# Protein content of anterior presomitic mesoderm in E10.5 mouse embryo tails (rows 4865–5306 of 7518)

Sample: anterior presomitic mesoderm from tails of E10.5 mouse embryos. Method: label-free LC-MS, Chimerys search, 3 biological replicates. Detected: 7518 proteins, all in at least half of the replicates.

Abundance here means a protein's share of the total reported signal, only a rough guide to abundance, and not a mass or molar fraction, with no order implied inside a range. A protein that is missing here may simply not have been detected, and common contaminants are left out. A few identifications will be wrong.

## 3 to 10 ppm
Gene,Accession,Protein
1700009N14Rik,Q14AA6,GTP-binding nuclear protein Ran
A2m,Q6GQT1,Alpha-2-macroglobulin-P
Abat,P61922,"4-aminobutyrate aminotransferase, mitochondrial"
Abhd16a,Q9Z1Q2,Phosphatidylserine lipase ABHD16A
Abl2,F8VQH0,Tyrosine-protein kinase
Acap2,D4AFX6,Centaurin beta 2
Acot8,Q3U965,"Acyl-CoA thioesterase 8, isoform CRA_c"
Actr6,A0A0R4J009,Actin-related protein 6
Aebp2,Q9Z248,Zinc finger protein AEBP2
Agpat4,Q8K4X7,1-acyl-sn-glycerol-3-phosphate acyltransferase delta
Ahcyl2,Q68FL4,Putative adenosylhomocysteinase 3
Ak6,Q8VCP8,Adenylate kinase isoenzyme 6
Akap10,O88845,"A-kinase anchor protein 10, mitochondrial"
Akap8l,Q9R0L7,A-kinase anchor protein 8-like
Akirin2,B1AXD8,Akirin-2
Aldoc,P05063,Fructose-bisphosphate aldolase C
Amacr,O09174,Alpha-methylacyl-CoA racemase
Anapc16,S4R2B6,Anaphase-promoting complex subunit 16
Ankmy2,Q3TPE9,Ankyrin repeat and MYND domain-containing protein 2
Ankrd49,Q8VE42,Ankyrin repeat domain-containing protein 49
Ankzf1,J3QM81,Ankyrin repeat and zinc finger domain-containing protein 1
Ano6,Q6P9J9,Anoctamin-6
Anxa11,P97384,Annexin A11
Ap1g2,O88512,AP-1 complex subunit gamma-like 2
Apc,B2RUG9,Adenomatosis polyposis coli
Appbp2,Q9DAX9,Amyloid protein-binding protein 2
Arhgap12,A0A0A0MQ95,Rho GTPase-activating protein 12
Arhgef17,Q80U35,Rho guanine nucleotide exchange factor 17
Arl2bp,Q9D385,ADP-ribosylation factor-like protein 2-binding protein
Armcx4,E9PWM3,"Armadillo repeat-containing, X-linked 4"
Asap1,E9QN63,"Arf-GAP with SH3 domain, ANK repeat and PH domain-containing protein 1"
Asf1b,Q9DAP7,Histone chaperone ASF1B
Atpaf2,A0A0R4J1C5,ATP synthase mitochondrial F1 complex assembly factor 2
B4galnt4,Q766D5,N-acetyl-beta-glucosaminyl-glycoprotein 4-beta-N-acetylgalactosaminyltransferase 1
Bach1,Q3URL4,BTB and CNC homology 1
Bap1,Q99PU7,Ubiquitin carboxyl-terminal hydrolase BAP1
Bckdk,O55028,Branched-chain alpha-ketoacid dehydrogenase kinase
Bcs1l,Q9CZP5,Mitochondrial chaperone BCS1
Blzf1,Q3TBM0,Putative uncharacterized protein
Bmp1,P98063,Bone morphogenetic protein 1
Bola3,E9PX89,BolA-like protein 3
Bora,Q8BS90,Protein aurora borealis
Brd1,G5E8P1,Bromodomain-containing protein 1
Brip1os,Q6NXM5,4632419I22Rik protein
Brpf1,A0A0N4SUT9,Peregrin
Caap1,Q8VDY9,Caspase activity and apoptosis inhibitor 1
Cacna2d1,O08532,Voltage-dependent calcium channel subunit alpha-2/delta-1
Cacul1,Q8R0X2,CDK2-associated and cullin domain-containing protein 1
Camsap3,Q80VC9,Calmodulin-regulated spectrin-associated protein 3
Cc2d1a,Q8K1A6,Coiled-coil and C2 domain-containing protein 1A
Ccdc102a,B2RTE5,Coiled-coil domain containing 102A
Ccdc186,Q8C9S4,Coiled-coil domain-containing protein 186
Ccdc59,Q8R2N0,Thyroid transcription factor 1-associated protein 26
Ccdc97,Q9DBT3,Coiled-coil domain-containing protein 97
Ccnb2,P30276,G2/mitotic-specific cyclin-B2
Ccnl1,Q52KE7,Cyclin-L1
Ccnt2,Q3U832,Putative uncharacterized protein
Ccny,Q8BGU5,Cyclin-Y
Cd109,A6MDD3,CD109 antigen
Cdc37l1,Q9CZP7,Hsp90 co-chaperone Cdc37-like 1
Cdk12,Q14AX6,Cyclin-dependent kinase 12
Cdk8,Q8R3L8,Cyclin-dependent kinase 8
Cdx2,P43241,Homeobox protein CDX-2
Cenpk,A0A0R4J037,Centromere protein K
Cep104,Q3UE03,Putative uncharacterized protein
Cep120,Q7TSG1,Centrosomal protein of 120 kDa
Cep135,Q6P5D4,Centrosomal protein of 135 kDa
Cep41,Q99NF3,Centrosomal protein of 41 kDa
Cep78,Q6IRU7,Centrosomal protein of 78 kDa
Chmp1b,Q3TJ28,Charged multivesicular body protein 1b
Ciao3,Q7TMW6,Cytosolic iron-sulfur assembly component 3
Ckap2,Q3V1H1,Cytoskeleton-associated protein 2
Ckap2l,Q7TS74,Cytoskeleton-associated protein 2-like
Clk2,E9Q5Y1,Dual-specificity protein kinase CLK2
Cnot6,Q8K3P5,CCR4-NOT transcription complex subunit 6
Cnot6l,Q8VEG6,CCR4-NOT transcription complex subunit 6-like
Coa3,Q9D2R6,"Cytochrome c oxidase assembly factor 3 homolog, mitochondrial"
Colec12,Q8K4Q8,Collectin-12
Commd7,Q56A13,Commd7 protein
Coq9,Q8K1Z0,"Ubiquinone biosynthesis protein COQ9, mitochondrial"
Cox7a2l,Q99KD6,"Cytochrome c oxidase subunit 7A2-like, mitochondrial"
Cpne2,P59108,Copine-2
Crb2,Q80YA8,Protein crumbs homolog 2
Daxx,Q3UIV3,Putative uncharacterized protein
Dcp2,Q9CYC6,m7GpppN-mRNA hydrolase
Dctn5,Q3UK85,Putative uncharacterized protein
Ddrgk1,Q80WW9,DDRGK domain-containing protein 1
Ddx28,Q9CWT6,Probable ATP-dependent RNA helicase DDX28
Ddx55,Q6ZPL9,ATP-dependent RNA helicase DDX55
Ddx59,Q9DBN9,Probable ATP-dependent RNA helicase DDX59
Derl1,Q3UGB8,Derlin
Desi1,Q9CQT7,Desumoylating isopeptidase 1
Dgkz,A2AHK0,Diacylglycerol kinase
Dguok,Q9QX60,"Deoxyguanosine kinase, mitochondrial"
Dis3l,Q8C0S1,DIS3-like exonuclease 1
Dlk1,Q09163,Protein delta homolog 1
Dnajc1,Q61712,DnaJ homolog subfamily C member 1
Dnajc25,A2ALW5,DnaJ homolog subfamily C member 25
Dph1,Q5NCQ5,2-(3-amino-3-carboxypropyl)histidine synthase subunit 1
Dph6,Q9CQ28,Diphthine--ammonia ligase
Dtnbp1,K3W4R3,Dysbindin
Dvl3,E9Q967,Segment polarity protein dishevelled homolog DVL-3
Dym,Q8CHY3,Dymeclin
Dysf,A0A0N4SVX9,Dysferlin
E2f5,Q61502,Transcription factor E2F5
Ece2,Q80Z60,Endothelin-converting enzyme 2
Ednra,Q61614,Endothelin-1 receptor
Efnb2,P52800,Ephrin-B2
Elavl2,B1AXZ5,ELAV-like protein
Elmod2,Q8BGF6,ELMO domain-containing protein 2
Emilin2,D0ESZ4,Elastin microfibril interfacer 2
env,G4V4Z0,Putative envelope protein
Epc2,Q8C0I4,Enhancer of polycomb homolog 2
Erg28,Q9ERY9,Ergosterol biosynthetic protein 28 homolog
Erlec1,Q9CWA6,Putative uncharacterized protein
Erlin1,Q91X78,Erlin-1
Esrp1,F8WGU3,Epithelial-splicing regulatory protein 1
Evi5,F8VPT6,Ecotropic viral integration site 5 protein
Exoc3l2,D3YUP5,Exocyst complex component 3-like 2
Exoc6b,A6H5Z3,Exocyst complex component 6B
F11r,O88792,Junctional adhesion molecule A
Faim,D3Z3C1,Fas apoptotic inhibitory molecule 1
Fam118b,Q8C569,Protein FAM118B
Fam168a,A0A140LIJ1,Protein FAM168A
Fam32a,Q9CR80,Protein FAM32A
Fastkd2,Q922E6,"FAST kinase domain-containing protein 2, mitochondrial"
Fbh1,Q3UGP2,Putative uncharacterized protein
Fcho2,Q3UQN2,F-BAR domain only protein 2
Fibp,Q8K2D8,Acidic fibroblast growth factor intracellular-binding protein
Fiz1,Q571H7,MFLJ00416 protein
Fkbpl,O35450,FK506-binding protein-like
Foxp1,H3BLF2,Forkhead box protein P1
Frmd8,Q3UFK8,FERM domain-containing protein 8
Fxn,Q3TV21,Frataxin
Gabpb2,P81069,GA-binding protein subunit beta-2
gag,Q7TQ39,Gag protein
Gan,F6TZU3,Gigaxonin
Gatad1,Q920S3,GATA zinc finger domain-containing protein 1
Gatb,Q99JT1,"Glutamyl-tRNA(Gln) amidotransferase subunit B, mitochondrial"
Gbp7,Q91Z40,Guanylate-binding protein 7
Gfer,P56213,FAD-linked sulfhydryl oxidase ALR
Gfpt2,Q9Z2Z9,Glutamine--fructose-6-phosphate aminotransferase [isomerizing] 2
Ggct,Q9D7X8,Gamma-glutamylcyclotransferase
Glb1,Q3TAW7,Beta-galactosidase
Glcci1,E9QKK4,Glucocorticoid-induced transcript 1 protein
Gm20547,B8JJN0,Complement C2
Golga7,Q91W53,Golgin subfamily A member 7
Gpc2,Q8BKV1,Glypican-2
Gpn2,Q8VEJ1,GPN-loop GTPase 2
Gps2,Q921N8,G protein pathway suppressor 2
Gripap1,Q8VD04,GRIP1-associated protein 1
Gsdme,Q3TBE9,"Deafness, autosomal dominant 5 (Human)"
Gstz1,Q9WVL0,Maleylacetoacetate isomerase
Gtf2h2,Q91YN8,"General transcription factor II H, polypeptide 2, isoform CRA_a"
Haus2,Q9CQS9,HAUS augmin-like complex subunit 2
Hdac4,Q6NZM9,Histone deacetylase 4
Hdhd3,Q9CYW4,Haloacid dehalogenase-like hydrolase domain-containing protein 3
Hdhd5,Q91WM2,Haloacid dehalogenase-like hydrolase domain-containing 5
Hectd4,E9Q2E4,HECT domain E3 ubiquitin protein ligase 4
Hexb,Q3TXR9,Beta-hexosaminidase
Hic2,Q9JLZ6,Hypermethylated in cancer 2 protein
Hmces,Q8R1M0,Abasic site processing protein HMCES
Hmox1,P14901,Heme oxygenase 1
Hoxd11,A2ASM7,Homeo box D11
Hsf2,P38533,Heat shock factor protein 2
Ibtk,Q6ZPR6,Inhibitor of Bruton tyrosine kinase
Id1,Q6GTZ3,Idb1 protein
Ift25,Q9D6H2,Intraflagellar transport protein 25 homolog
Ift56,Q8BS45,Intraflagellar transport protein 56
Ift70a1,Q99J38,Intraflagellar transport protein 70A1
Ift81,O35594,Intraflagellar transport protein 81 homolog
Igsf8,Q8R366,Immunoglobulin superfamily member 8
Ikbip,E9QMH7,Inhibitor of nuclear factor kappa-B kinase-interacting protein
Il17rd,Q8JZL1,Interleukin-17 receptor D
Impa2,Q3TC14,Putative uncharacterized protein
Islr,Q6GU68,Immunoglobulin superfamily containing leucine-rich repeat protein
Isoc2a,P85094,Isochorismatase domain-containing protein 2A
Kctd5,Q6ZQH5,MKIAA4250 protein
Kdelr1,Q99JH8,ER lumen protein-retaining receptor 1
Kdm2b,Q6P1G2,Lysine-specific demethylase 2B
Kif14,B2RY84,Kif14 protein
Kif16b,E7FLY0,Kinesin superfamily protein 16B
Kif26b,Q7TNC6,Kinesin-like protein KIF26B
Kmt2b,F8WJ40,Histone-lysine N-methyltransferase
Kmt5c,Q6Q783,Histone-lysine N-methyltransferase KMT5C
Knstrn,Q9D9Z1,Small kinetochore-associated protein
L3mbtl2,G3UY70,Lethal(3)malignant brain tumor-like protein 2
L3mbtl3,Q8BLB7,Lethal(3)malignant brain tumor-like protein 3
Lactb,B2RWI2,"Lactamase, beta"
Lad1,P57016,Ladinin-1
Lamtor3,O88653,Ragulator complex protein LAMTOR3
Lars2,Q14DP3,"Leucyl-tRNA synthetase, mitochondrial"
Lats1,Q8BYR2,Serine/threonine-protein kinase LATS1
Lca5,G5E886,Lebercilin
Lias,Q8CCZ4,"Lipoyl synthase, mitochondrial"
Lifr,P42703,Leukemia inhibitory factor receptor
Lipa,Q3TEL5,Lipase
Lix1l,G3X9C8,LIX1-like protein
Llgl2,J3QJU5,Lethal(2) giant larvae protein homolog 2
Lmo2,A2BHP3,Rhombotin-2
Loxl2,P58022,Lysyl oxidase homolog 2
Lpar6,Q8BMC0,Lysophosphatidic acid receptor 6
Lpcat3,Q91V01,Lysophospholipid acyltransferase 5
Lrrc20,Q8CI70,Leucine-rich repeat-containing protein 20
Lsm1,Q544C9,U6 snRNA-associated Sm-like protein LSm1
Lyplal1,Q3UFF7,Lysophospholipase-like protein 1
Lzts2,Q91YU6,Leucine zipper putative tumor suppressor 2
Mafg,O54790,Transcription factor MafG
Man1a2,P39098,"Mannosyl-oligosaccharide 1,2-alpha-mannosidase IB"
Map1lc3a,Q91VR7,Microtubule-associated protein 1 light chain 3 alpha
Map3k3,Q61084,Mitogen-activated protein kinase kinase kinase 3
Mapk12,O08911,Mitogen-activated protein kinase 12
Marf1,Q8BJ34,Meiosis regulator and mRNA stability factor 1
Mastl,Q8C0P0,Serine/threonine-protein kinase greatwall
Mb21d2,D3Z742,"MCG125361, isoform CRA_a"
Mbnl1,A0A0A6YVV8,Muscleblind-like protein 1
Mboat2,Q8R3I2,Membrane-bound glycerophospholipid O-acyltransferase 2
Mcoln3,Q3KP77,Mucolipin 3
Med13,Q5SWW4,Mediator of RNA polymerase II transcription subunit 13
Med28,Q920D3,Mediator of RNA polymerase II transcription subunit 28
Med31,Q9CXU1,Mediator of RNA polymerase II transcription subunit 31
Mettl26,Q9DCS2,Methyltransferase-like 26
Mettl4,Q3U034,N(6)-adenine-specific methyltransferase METTL4
Mettl9,Q9EPL4,Protein-L-histidine N-pros-methyltransferase
Mfn2,Q3TEX7,Putative uncharacterized protein
Mfsd10,Q9D2V8,Major facilitator superfamily domain-containing protein 10
Mgat1,Q544F0,"Mannoside acetylglucosaminyltransferase 1, isoform CRA_a"
Mis12,Q9CY25,Protein MIS12 homolog
mKIAA0770,Q6ZQ51,MKIAA0770 protein
Mkrn2,Q9ERV1,E3 ubiquitin-protein ligase makorin-2
Mocs1,Q5RKZ7,Molybdenum cofactor biosynthesis protein 1
Mospd2,B1AU74,Motile sperm domain-containing protein 2
Mpp7,G5E8S8,MAGUK p55 subfamily member 7
Mrm3,Q5ND52,"rRNA methyltransferase 3, mitochondrial"
Mrpl30,Q9D7N6,Large ribosomal subunit protein uL30m
Mrpl51,Q9CPY1,Large ribosomal subunit protein mL51
Mrpl57,Q9CQF8,Large ribosomal subunit protein mL63
Mrps10,G5E8U5,"28S ribosomal protein S10, mitochondrial"
Msl1,Q6PDM1,Male-specific lethal 1 homolog
Mtif2,Q91YJ5,"Translation initiation factor IF-2, mitochondrial"
Mtpap,Q9D0D3,"Poly(A) RNA polymerase, mitochondrial"
Myo6,V9GX76,Unconventional myosin-VI
Nadk,P58058,NAD kinase
Naf1,E9QJT2,H/ACA ribonucleoprotein complex non-core subunit NAF1
Nav2,E9Q842,Neuron navigator 2
ND4,A0A141CM24,NADH-ubiquinone oxidoreductase chain 4
Ndn,P25233,Necdin
Ndufaf3,Q9JKL4,NADH dehydrogenase [ubiquinone] 1 alpha subcomplex assembly factor 3
Ndufb11,O09111,"NADH dehydrogenase [ubiquinone] 1 beta subcomplex subunit 11, mitochondrial"
Nedd4l,Q8CFI0,E3 ubiquitin-protein ligase NEDD4-like
Nedd8,P29595,Ubiquitin-like protein NEDD8
Nfyb,Q8C590,Putative uncharacterized protein
Nkiras2,Q9CR56,NF-kappa-B inhibitor-interacting Ras-like protein 2
Notch2,O35516,Neurogenic locus notch homolog protein 2
Nr2f2,P43135,COUP transcription factor 2
Nrp1,P97333,Neuropilin-1
Nsun6,Q7TS68,tRNA (cytosine(72)-C(5))-methyltransferase NSUN6
Odf2,A3KGV1,Outer dense fiber protein 2
Osbpl10,S4R1M9,Oxysterol-binding protein-related protein 10
Osbpl3,D3YTT6,Oxysterol-binding protein
Parp12,Q3U0S1,Putative uncharacterized protein
Pcgf6,Q99NA9,Polycomb group RING finger protein 6
Pcif1,Q542C3,Putative uncharacterized protein
Pcolce,Q61398,Procollagen C-endopeptidase enhancer 1
Pex6,Q99LC9,Peroxisomal ATPase PEX6
Pfkp,Q8C605,ATP-dependent 6-phosphofructokinase
Phf8,Q80TJ7,Histone lysine demethylase PHF8
Phyhipl,Q8BGT8,Phytanoyl-CoA hydroxylase-interacting protein-like
Pi4k2a,Q2TBE6,Phosphatidylinositol 4-kinase type 2-alpha
Pias1,Q2M4G9,Protein inhibitor of activated STAT 1
Pik3ca,P42337,"Phosphatidylinositol 4,5-bisphosphate 3-kinase catalytic subunit alpha isoform"
Pik3r2,O08908,Phosphatidylinositol 3-kinase regulatory subunit beta
Pip5k1c,F8WHW6,Phosphatidylinositol 4-phosphate 5-kinase type-1 gamma
Pkp4,Q68FH0,Plakophilin-4
Plcg2,Q8CIH5,"1-phosphatidylinositol 4,5-bisphosphate phosphodiesterase gamma-2"
Plscr3,Q3T9B7,Phospholipid scramblase
Pnpo,Q91XF0,Pyridoxine-5'-phosphate oxidase
Poc1a,Q8JZX3,POC1 centriolar protein homolog A
Polr2k,Q8BFX0,"DNA-directed RNA polymerases I, II, and III subunit RPABC4"
Polr2m,Q6P6I6,DNA-directed RNA polymerase II subunit GRINL1A
Polrmt,Q3U3J3,DNA-directed RNA polymerase
Pon2,Q62086,Serum paraoxonase/arylesterase 2
Ppp1r12c,Q3UMT1,Protein phosphatase 1 regulatory subunit 12C
Ppp1r1a,Q9ERT9,Protein phosphatase 1 regulatory subunit 1A
Ppp2r3a,B2RXC8,3222402P14Rik protein
Prdm10,Q3UTQ7,PR domain zinc finger protein 10
Prdm2,A2A7B5,"PR domain-containing 2, with ZNF domain"
Prkd2,Q8BZ03,Serine/threonine-protein kinase D2
Prpf40b,A0A0R4J1S2,PRP40 pre-mRNA processing factor 40 homolog B (Yeast)
Pter,Q60866,N-acetyltaurine hydrolase
Ptn,P63089,Pleiotrophin
Ptov1,Q91VU8,Prostate tumor-overexpressed gene 1 protein homolog
Q5XFZ0,Q5XFZ0,UPF0711 protein C18orf21 homolog
Q8C168,Q8C168,Acyl-coenzyme A oxidase
Q8C3W1,Q8C3W1,Uncharacterized protein C1orf198 homolog
Q9D7E4,Q9D7E4,UPF0449 protein C19orf25 homolog
Qprt,Q91X91,Nicotinate-nucleotide pyrophosphorylase [carboxylating]
Qsox2,Q3TMX7,Sulfhydryl oxidase 2
R3hcc1,E9PUE1,R3H and coiled-coil domain-containing protein 1
R3hcc1l,Q8BJM3,Coiled-coil domain-containing protein R3HCC1L
Rabgef1,Q9JM13,Rab5 GDP/GTP exchange factor
Rad23a,P54726,UV excision repair protein RAD23 homolog A
Rad51ap1,A0A0R4J1G4,RAD51-associated protein 1
Raet1d,Q9JI58,Retinoic acid early-inducible protein 1-delta
Ralgapa1,A0A1W2P712,Ral GTPase-activating protein subunit alpha-1
Rbis,Q0VG62,Ribosomal biogenesis factor
Rbm38,Q62176,RNA-binding protein 38
Rbmx2,Q8R0F5,"RNA-binding motif protein, X-linked 2"
Rbpms2,Q8VC52,RNA-binding protein with multiple splicing 2
Reln,Q60841,Reelin
Rhob,P62746,Rho-related GTP-binding protein RhoB
Rigi,Q6Q899,Antiviral innate immune response receptor RIG-I
Rint1,Q8BZ36,RAD50-interacting protein 1
Rmdn3,Q3UJU9,Regulator of microtubule dynamics protein 3
Rnf130,Q8VEM1,E3 ubiquitin-protein ligase RNF130
Rnf181,Q9CY62,E3 ubiquitin-protein ligase RNF181
Rnpc3,Q3UZ01,RNA-binding region-containing protein 3
Romo1,P60603,Reactive oxygen species modulator 1
Rpp38,A2AJG0,Ribonuclease P protein subunit p38
Rps6ka5,Q8C050,Ribosomal protein S6 kinase alpha-5
Rpusd4,Q9CWX4,"Pseudouridylate synthase RPUSD4, mitochondrial"
Rras,P10833,Ras-related protein R-Ras
Rsbn1l,D3Z0K6,"MCG120108, isoform CRA_a"
S100a10,P08207,Protein S100-A10
S1pr3,Q9Z0U9,Sphingosine 1-phosphate receptor 3
Sap30l,Q5SQF8,Histone deacetylase complex subunit SAP30L
Sdr39u1,Q5M8N4,Epimerase family protein SDR39U1
Sema4b,Q62179,Semaphorin-4B
Sephs2,P97364,"Selenide, water dikinase 2"
Serpina1b,P22599,Alpha-1-antitrypsin 1-2
Serpinc1,Q543J5,Antithrombin
Serpinf2,Q5ND36,"Serine (Or cysteine) peptidase inhibitor, clade F, member 2, isoform CRA_c"
Sgf29,Q9DA08,SAGA-associated factor 29
Sgo1,Q9CXH7,Shugoshin 1
Sh2b1,Q91ZM2,SH2B adapter protein 1
Sh3pxd2a,O89032,SH3 and PX domain-containing protein 2A
Shf,A2AQ87,SH2 domain-containing adapter protein F
Shprh,Q7TPQ3,E3 ubiquitin-protein ligase SHPRH
Shroom3,E9QMY5,Protein Shroom3
Sigmar1,O55242,Sigma non-opioid intracellular receptor 1
Sirt6,P59941,NAD-dependent protein deacylase sirtuin-6
Slc25a15,Q543E2,Putative uncharacterized protein
Slc35e1,Q8CD26,Solute carrier family 35 member E1
Slit3,B2RX06,Slit homolog 3 (Drosophila)
Smad1,P70340,Mothers against decapentaplegic homolog 1
Smg5,Q6ZPY2,Nonsense-mediated mRNA decay factor SMG5
Smtnl2,Q8CI12,Smoothelin-like protein 2
Smug1,Q6P5C5,Single-strand selective monofunctional uracil DNA glycosylase
Snap29,Q9ERB0,Synaptosomal-associated protein 29
Sntb2,Q3V2N5,Putative uncharacterized protein
Snx30,Q8CE50,Sorting nexin-30
Sorbs1,Q62417,Sorbin and SH3 domain-containing protein 1
Spg21,Q9CQC8,Maspardin
Spryd7,Q3TFQ1,SPRY domain-containing protein 7
Stam,Q3UMC8,Putative uncharacterized protein
Stambp,Q3TGB1,Putative uncharacterized protein
Stard10,Q66JR2,Stard10 protein
Stim2,B2RQE3,Stim2 protein
Stx4,P70452,Syntaxin-4
Stxbp6,Q3TYA4,Putative uncharacterized protein
Supt7l,Q9CZV5,STAGA complex 65 subunit gamma
Synj1,D3Z656,Synaptojanin-1
Tab2,Q99K90,TGF-beta-activated kinase 1 and MAP3K7-binding protein 2
Tacc1,F8VQ95,Transforming acidic coiled-coil-containing protein 1
Taf4,E9QAP7,TATA-box-binding protein-associated factor 4
Tasor2,Q5DTT3,Protein TASOR 2
Tbc1d10a,Q5SPX8,TBC1 domain family member 10A
Tbpl1,P62340,TATA box-binding protein-like 1
Tcf4,Q60722,Transcription factor 4
Tead2,P48301,Transcriptional enhancer factor TEF-4
Ten1,Q9D7K2,CST complex subunit TEN1
Tipin,Q91WA1,TIMELESS-interacting protein
Tle5,P63002,TLE family member 5
Tmco6,Q8BQX5,Transmembrane and coiled-coil domain-containing protein 6
Tmed3,Q78IS1,Transmembrane emp24 domain-containing protein 3
Tmem109,Q3UBX0,Voltage-gated monoatomic cation channel TMEM109
Tmem126a,Q9D8Y1,Transmembrane protein 126A
Tmem254,P0DN89,Transmembrane protein 254
Tmem70,A0A0R4J272,"Transmembrane protein 70, mitochondrial"
Tnip1,D3Z2W0,TNFAIP3-interacting protein 1
Tpgs1,B2RRP1,Gene trap ROSA b-geo 22
Tprg1l,Q9DBS2,Tumor protein p63-regulated gene 1-like protein
Traf2,Q3U8L1,Putative uncharacterized protein
Tram1,Q3UAT2,Translocating chain-associated membrane protein
Trappc2l,Q9JME7,Trafficking protein particle complex subunit 2-like protein
Trim29,Q8R2Q0,Tripartite motif-containing protein 29
Trim35,A0A0R4J031,Tripartite motif-containing 35
Trim41,Q5NCC3,E3 ubiquitin-protein ligase TRIM41
Tsc22d3,Q9Z2S7,TSC22 domain family protein 3
Tspan31,Q9CQ88,Tetraspanin-31
Tstd2,Q3U269,Thiosulfate sulfurtransferase/rhodanese-like domain-containing protein 2
Ttc12,Q8BW49,Tetratricopeptide repeat protein 12
Ttc28,Q80XJ3,Tetratricopeptide repeat protein 28
Tulp4,Q9JIL5,Tubby-related protein 4
Twnk,Q8CIW5,Twinkle mtDNA helicase
Txnrd3,Q99MD6,Thioredoxin reductase 3
Tyw3,Q8BSA9,tRNA wybutosine-synthesizing protein 3 homolog
Ubap1,Q8BH48,Ubiquitin-associated protein 1
Ube2a,Q9Z255,Ubiquitin-conjugating enzyme E2 A
Ube2d1,P61080,Ubiquitin-conjugating enzyme E2 D1
Ube2d3,A0A0G2JGL0,Ubiquitin-conjugating enzyme E2 D3
Ubxn6,Q99PL6,UBX domain-containing protein 6
Ufsp2,Q99K23,Ufm1-specific protease 2
Uqcc3,Q3V2E3,"MCG17864, isoform CRA_b"
USF1,O09135,USF1 protein
Usp1,Q8BJQ2,Ubiquitin carboxyl-terminal hydrolase 1
Usp16,Q99LG0,Ubiquitin carboxyl-terminal hydrolase 16
Usp50,E9Q3B5,Putative ubiquitin carboxyl-terminal hydrolase 50
Uxs1,Q91XL3,UDP-glucuronic acid decarboxylase 1
Vhl,Q3TTE7,Putative uncharacterized protein
Vill,G5E8C6,Villin-like protein
Vps37b,Q8R0J7,Vacuolar protein sorting-associated protein 37B
Vrk3,Q8K3G5,Serine/threonine-protein kinase VRK3
Wdr59,D3Z1F9,WD repeat-containing protein 59
Wdr91,Q7TMQ7,WD repeat-containing protein 91
Wipf2,Q6PEV3,WAS/WASL-interacting protein family member 2
Wwp2,I3RSH5,E3 ubiquitin-protein ligase
Xxylt1,Q3U4G3,Xyloside xylosyltransferase 1
Yif1b,A0A140LHN0,Protein YIF1B
Yipf4,Q8C407,Protein YIPF4
Zadh2,Q14AZ9,"Zinc binding alcohol dehydrogenase, domain containing 2"
Zc4h2,Q68FG0,Zinc finger C4H2 domain-containing protein
Zcchc9,Q8R1J3,Zinc finger CCHC domain-containing protein 9
Zdhhc20,Q5Y5T1,Palmitoyltransferase ZDHHC20
Zfand1,Q8BFR6,AN1-type zinc finger protein 1
Zfand3,Q497H0,AN1-type zinc finger protein 3
Zfp106,R4GML0,Zinc finger protein 106
Zfp266,E9Q2S7,Zinc finger protein 266
Zfp358,E9Q8M1,Zinc finger protein 358
Zfp37,P17141,Zinc finger protein 37
Zfp384,Q6P3F1,Zfp384 protein
Zfp444,Q3TDV8,Zinc finger protein 444
Zfp518b,J3QPN0,Zinc finger protein 518B
Zfp57,Q8C6P8,Zinc finger protein 57
Zfp825,Q91VL6,Zinc finger protein 825
Znf143,O70230,Zinc finger protein 143
Znf48,Q3US17,Zinc finger protein 48
Znf503,Q7TMA2,Zinc finger protein 503
Znf574,Q8BY46,Zinc finger protein 574
Znf768,Q8R0T2,Zinc finger protein 768
Znf787,Q8BIF9,Zinc finger protein 787
Znhit3,Q9CQK1,Zinc finger HIT domain-containing protein 3